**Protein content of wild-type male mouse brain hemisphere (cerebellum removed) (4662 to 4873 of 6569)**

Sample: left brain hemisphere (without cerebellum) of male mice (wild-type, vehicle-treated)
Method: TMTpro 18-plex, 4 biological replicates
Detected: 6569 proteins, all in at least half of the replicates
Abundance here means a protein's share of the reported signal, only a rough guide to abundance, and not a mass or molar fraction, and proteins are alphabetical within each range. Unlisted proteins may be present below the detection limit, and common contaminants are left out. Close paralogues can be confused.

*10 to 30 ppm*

| gene | protein name |
| --- | --- |
| Acap3 | Arf-GAP with coiled-coil, ANK repeat and PH domain-containing protein |
| Acot8 | Acyl-coenzyme A thioesterase 8 |
| Adgrl2 | Adhesion G protein-coupled receptor L2 |
| Akt1s1 | Proline-rich AKT1 substrate 1 |
| Aldh1a2 | Retinal dehydrogenase 2 |
| Alg1 | Chitobiosyldiphosphodolichol beta-mannosyltransferase |
| Ankh | Mineralization regulator ANKH |
| Ankrd50 | Ankyrin repeat domain 50 |
| Aqp1 | Aquaporin-1 |
| Arhgap33 | Rho GTPase-activating protein 33 |
| Arhgef1 | Rho guanine nucleotide exchange factor 1 |
| Arsa | Arylsulfatase A |
| Atp6v1g1 | V-type proton ATPase subunit G 1 |
| Atp8a2 | Phospholipid-transporting ATPase IB |
| Bckdhb | 2-oxoisovalerate dehydrogenase subunit beta, mitochondrial |
| Bnip1 | Vesicle transport protein SEC20 |
| Bud31 | Protein BUD31 homolog |
| C9orf72 | Guanine nucleotide exchange factor C9orf72 homolog |
| Cacnb2 | Voltage-dependent L-type calcium channel subunit beta-2 |
| Cacng2 | Voltage-dependent calcium channel gamma-2 subunit |
| Carns1 | Carnosine synthase 1 |
| Ccdc91 | Coiled-coil domain-containing protein 91 |
| Cd38 | ADP-ribosyl cyclase/cyclic ADP-ribose hydrolase 1 |
| Cdc26 | Anaphase-promoting complex subunit CDC26 |
| Cdk5r2 | Cyclin-dependent kinase 5 activator 2 |
| Cenpe | Centromere-associated protein E |
| Cers2 | Ceramide synthase 2 |
| Cers6 | Ceramide synthase 6 |
| Chd2 | Chromodomain-helicase-DNA-binding protein 2 |
| Cmc2 | COX assembly mitochondrial protein 2 homolog |
| Cmtm6 | CKLF-like MARVEL transmembrane domain-containing protein 6 |
| Cnn1 | Calponin-1 |
| Cnot7 | CCR4-NOT transcription complex subunit 7 |
| Cnot9 | CCR4-NOT transcription complex subunit 9 |
| Cobll1 | Cordon-bleu protein-like 1 |
| Col18a1 | Collagen alpha-1(XVIII) chain |
| Col3a1 | Collagen alpha-1(III) chain |
| Col6a2 | Collagen alpha-2(VI) chain |
| Commd1 | COMM domain-containing protein 1 |
| Coro6 | Coronin-6 |
| Creb1/Crem | Cyclic AMP-responsive element-binding protein 1 |
| Crip1 | Cysteine-rich protein 1 |
| Csmd2 | CUB and Sushi multiple domains 2 |
| Ctss | Cathepsin S |
| Cyp51a1 | Lanosterol 14-alpha demethylase |
| D8Ertd738e | Leydig cell tumor 10 kDa protein homolog |
| Desi1 | Desumoylating isopeptidase 1 |
| Dhps | Deoxyhypusine synthase |
| Dhx38 | Pre-mRNA-splicing factor ATP-dependent RNA helicase PRP16 |
| Dnajc24 | DnaJ homolog subfamily C member 24 |
| Dnajc30 | DnaJ homolog subfamily C member 30, mitochondrial |
| Dnajc9 | DnaJ homolog subfamily C member 9 |
| Dnal4 | Dynein axonemal light chain 4 |
| Dpf2 | Zinc finger protein ubi-d4 |
| Dr1 | Protein Dr1 |
| Drap1 | Dr1-associated corepressor |
| Dync2h1 | Cytoplasmic dynein 2 heavy chain 1 |
| Eif4ebp2 | Eukaryotic translation initiation factor 4E-binding protein 2 |
| Elac2 | Zinc phosphodiesterase ELAC protein 2 |
| Enpp2 | Autotaxin |
| Eps8l2 | Epidermal growth factor receptor kinase substrate 8-like protein 2 |
| Esam | Endothelial cell-selective adhesion molecule |
| Faim | Fas apoptotic inhibitory molecule 1 |
| Fam117b | Protein FAM117B |
| Fam13c | Protein FAM13C |
| Fam234a | Protein FAM234A |
| Fam241b | Protein FAM241B |
| Fam98a | Protein FAM98A |
| Far1 | Fatty acyl-CoA reductase 1 |
| Fat1 | FAT atypical cadherin 1 |
| Fbxl20 | F-box/LRR-repeat protein 20 |
| Fbxw11 | F-box/WD repeat-containing protein 11 |
| Fkbp1b | Peptidyl-prolyl cis-trans isomerase FKBP1B |
| Fkbpl | FK506-binding protein-like |
| Fmo1 | Flavin-containing monooxygenase 1 |
| Foxo3 | Forkhead box protein O3 |
| Galnt16 | Polypeptide N-acetylgalactosaminyltransferase 16 |
| Galnt2 | Polypeptide N-acetylgalactosaminyltransferase 2 |
| Gba1 | Lysosomal acid glucosylceramidase |
| GOLGA7B | Golgin subfamily A member 7B |
| Gpc6 | Glypican-6 |
| Gramd4 | GRAM domain-containing protein 4 |
| Grm4 | Metabotropic glutamate receptor 4 |
| Hddc2 | 5'-deoxynucleotidase HDDC2 |
| Heph | Hephaestin |
| Hmgcs2 | Hydroxymethylglutaryl-CoA synthase, mitochondrial |
| Ier3ip1 | Immediate early response 3-interacting protein 1 |
| Irgm1 | Immunity-related GTPase family M protein 1 |
| Irs2 | Insulin receptor substrate 2 |
| Itpr2 | Inositol 1,4,5-trisphosphate-gated calcium channel ITPR2 |
| Kcna6 | Potassium voltage-gated channel subfamily A member 6 |
| Kcnb1 | Potassium voltage-gated channel subfamily B member 1 |
| Kcnt1 | Potassium channel subfamily T member 1 |
| Kpna4 | Importin subunit alpha-3 |
| Lamtor2 | Ragulator complex protein LAMTOR2 |
| Lpcat2 | Lysophosphatidylcholine acyltransferase 2 |
| Lpcat3 | Lysophospholipid acyltransferase 5 |
| Lrch2 | Leucine-rich repeat and calponin homology domain-containing protein 2 |
| Lrrc8c | Volume-regulated anion channel subunit LRRC8C |
| Lsm3 | U6 snRNA-associated Sm-like protein LSm3 |
| Lyplal1 | Lysophospholipase-like protein 1 |
| Mettl13 | eEF1A lysine and N-terminal methyltransferase |
| Mib1 | E3 ubiquitin-protein ligase MIB1 |
| Mib2 | E3 ubiquitin-protein ligase MIB2 |
| Mical1 | [F-actin]-monooxygenase MICAL1 |
| Mpped2 | Metallophosphoesterase MPPED2 |
| Mrpl18 | Large ribosomal subunit protein uL18m |
| Mrpl41 | Large ribosomal subunit protein mL41 |
| Mrpl43 | Large ribosomal subunit protein mL43 |
| Mrps11 | Small ribosomal subunit protein uS11m |
| Mrps12 | Small ribosomal subunit protein uS12m |
| Mrps33 | Small ribosomal subunit protein mS33 |
| Mt1 | Metallothionein-1 |
| Nbdy | Negative regulator of P-body association |
| Nipbl | Nipped-B-like protein |
| Nos1ap | Carboxyl-terminal PDZ ligand of neuronal nitric oxide synthase protein |
| Nras | GTPase NRas |
| Nudt18 | 8-oxo-dGDP phosphatase NUDT18 |
| Nudt4 | Diphosphoinositol polyphosphate phosphohydrolase 2 |
| Nup35 | Nucleoporin NUP35 |
| Nyap2 | Neuronal tyrosine-phosphorylated phosphoinositide-3-kinase adapter 2 |
| Pabpn1 | Polyadenylate-binding protein 2 |
| Patj | InaD-like protein |
| Pcyt1a | Choline-phosphate cytidylyltransferase A |
| Pde8a | High affinity cAMP-specific and IBMX-insensitive 3',5'-cyclic phosphodiesterase 8A |
| Pex11b | Peroxisomal membrane protein 11B |
| Phf2 | Lysine-specific demethylase PHF2 |
| Pkn1 | Serine/threonine-protein kinase N1 |
| Pla2g15 | Lysosomal phospholipase A and acyltransferase |
| Plekha7 | Pleckstrin homology domain-containing family A member 7 |
| Pofut2 | GDP-fucose protein O-fucosyltransferase 2 |
| Pogz | Pogo transposable element with ZNF domain |
| Ppcs | Phosphopantothenate--cysteine ligase |
| Ppil3 | Peptidyl-prolyl cis-trans isomerase-like 3 |
| Prex2 | Phosphatidylinositol 3,4,5-trisphosphate-dependent Rac exchanger 2 protein |
| Prkab1 | 5'-AMP-activated protein kinase subunit beta-1 |
| Prkg2 | cGMP-dependent protein kinase 2 |
| Prmt3 | Protein arginine N-methyltransferase 3 |
| Ptdss1 | Phosphatidylserine synthase 1 |
| Ptpn2 | Tyrosine-protein phosphatase non-receptor type 2 |
| Ptpn4 | Tyrosine-protein phosphatase non-receptor type 4 |
| Q3TQI7 | Splicing factor C9orf78 homolog |
| Q80X32 | UPF0461 protein C5orf24 homolog |
| Q9CWU4 | UPF0690 protein C1orf52 homolog |
| Q9CYS6 | Uncharacterized protein C2orf72 homolog |
| Qrsl1 | Glutamyl-tRNA(Gln) amidotransferase subunit A, mitochondrial |
| Rab3ip | Rab-3A-interacting protein |
| Rasgef1a | RasGEF domain family, member 1A |
| Rbfox2/Rbfox1 | RNA binding protein fox-1 homolog 2 |
| Rbm10 | RNA-binding protein 10 |
| Rbm5 | RNA-binding protein 5 |
| Rdh13 | Retinol dehydrogenase 13 |
| Rgs3 | Regulator of G-protein signaling 3 |
| Rnf2 | E3 ubiquitin-protein ligase RING2 |
| Rnf20 | E3 ubiquitin-protein ligase BRE1A |
| Rnf25 | E3 ubiquitin-protein ligase RNF25 |
| Rsl1d1 | Ribosomal L1 domain-containing protein 1 |
| Safb2 | Scaffold attachment factor B2 |
| Scaf11 | SR-related CTD-associated factor 11 |
| Scrib | Protein scribble homolog |
| Scrn2 | Secernin-2 |
| Senp7 | Sentrin-specific protease 7 |
| Serinc1 | Serine incorporator 1 |
| Serpina1b | Alpha-1-antitrypsin 1-2 |
| Sf3b5 | Splicing factor 3B subunit 5 |
| Sirt3 | NAD-dependent protein deacetylase sirtuin-3 |
| Slc13a5 | Na(+)/citrate cotransporter |
| Slc6a5 | Sodium- and chloride-dependent glycine transporter 2 |
| Smg8 | Nonsense-mediated mRNA decay factor SMG8 |
| Smpd2 | Sphingomyelin phosphodiesterase 2 |
| Snapin | SNARE-associated protein Snapin |
| Sorbs3 | Vinexin |
| Specc1l | Cytospin-A |
| Spin1 | Spindlin-1 |
| Srp19 | Signal recognition particle 19 kDa protein |
| Ssr3 | Translocon-associated protein subunit gamma |
| Stag2 | Cohesin subunit SA-2 |
| Stard10 | START domain-containing protein 10 |
| Stmn4 | Stathmin-4 |
| Stx17 | Syntaxin-17 |
| Swap70 | Switch-associated protein 70 |
| Tbc1d4 | TBC1 domain family member 4 |
| Tdrd7 | Tudor domain-containing protein 7 |
| Thoc5 | THO complex subunit 5 homolog |
| Tia1 | Cytotoxic granule associated RNA binding protein TIA1 |
| Timp2 | Metalloproteinase inhibitor 2 |
| Tinf2 | Terf1 (TRF1)-interacting nuclear factor 2 |
| Tmem106b | Transmembrane protein 106B |
| Tmem205 | Transmembrane protein 205 |
| Tmem51 | Transmembrane protein 51 |
| Tomm22 | Mitochondrial import receptor subunit TOM22 homolog |
| Tpbg | Trophoblast glycoprotein |
| Tpd52l1 | Tumor protein D53 |
| Traf5 | TNF receptor-associated factor 5 |
| Trmt10c | tRNA methyltransferase 10 homolog C |
| Tro | Melanoma-associated antigen D1 |
| Tspan9 | Tetraspanin-9 |
| Ttc5 | Tetratricopeptide repeat protein 5 |
| Tyro3 | Tyrosine-protein kinase receptor TYRO3 |
| Ubc/Ubb | Polyubiquitin-C |
| Ube2j2 | Ubiquitin-conjugating enzyme E2 J2 |
| Uprt | Uracil phosphoribosyltransferase homolog |
| Usp54 | Ubiquitin carboxyl-terminal hydrolase 54 |
| Vrk1 | Serine/threonine-protein kinase VRK1 |
| Wdr12 | Ribosome biogenesis protein WDR12 |
| Wdr33 | pre-mRNA 3' end processing protein WDR33 |
| Yme1l1 | ATP-dependent zinc metalloprotease YME1L1 |
| Zc3h11a | Zinc finger CCCH domain-containing protein 11A |
| Zfp947 | Predicted gene, EG210853 |
| Znf385a | Zinc finger protein 385A |
| Znf598 | E3 ubiquitin-protein ligase ZNF598 |
| Znf706 | Zinc finger protein 706 |